## itsn-1 ITSN (Intersectin) family in Caenorhabditis elegans

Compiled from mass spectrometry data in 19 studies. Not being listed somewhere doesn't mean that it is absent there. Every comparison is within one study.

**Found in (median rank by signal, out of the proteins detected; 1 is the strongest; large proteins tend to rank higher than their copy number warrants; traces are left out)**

- dauer larva  no. 1100 of 3100 (1 study)
- young adult  no. 1800 of 5200 (2 studies, 1400 to 2200)
- embryo  no. 1200 of 1900 (1 study)
- larva  no. 1600 of 3300 (1 study)
- whole organism  no. 2000 of 4100 (6 studies, 330 to 2400)
- whole animal  no. 2200 of 5000 (3 studies, 1200 to 2600)
- whole body  no. 2800 of 5200 (2 studies, 2500 to 3200)

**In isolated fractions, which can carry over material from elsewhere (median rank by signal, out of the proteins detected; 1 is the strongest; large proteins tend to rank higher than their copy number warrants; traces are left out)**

- whole-animal lysate, soluble fraction  no. 900 of 4000 (1 study)

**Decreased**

- L3 larvae (exiting dauer) vs dauer larvae — whole daf-2(e1370) mutant Caenorhabditis elegans larvae — 3-fold (n=3)

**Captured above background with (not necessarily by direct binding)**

- MSTR-1::TurboID pull-down vs wild-type N2 (no TurboID) — streptavidin pull-downs from L4-stage Caenorhabditis elegans worms grown on OP50 with biotin at 25 C — quantified only in MSTR-1 TurboID (n=3)
- DAF-16::TurboID pull-down vs control line pull-down, wild-type background — streptavidin pull-downs of biotinylated proteins from whole Caenorhabditis elegans animals — 700-fold (n=3)
- DAF-16::TurboID pull-down in daf-2(e1370) vs control line pull-down — streptavidin pull-downs of biotinylated proteins from whole Caenorhabditis elegans animals — 160-fold (n=3)
- TurboID::PRG-1 pull-down vs TurboID::PIE-1 3'UTR control — TurboID proximity-labelling pull-downs from adult Caenorhabditis elegans — 3.4-fold (n=3)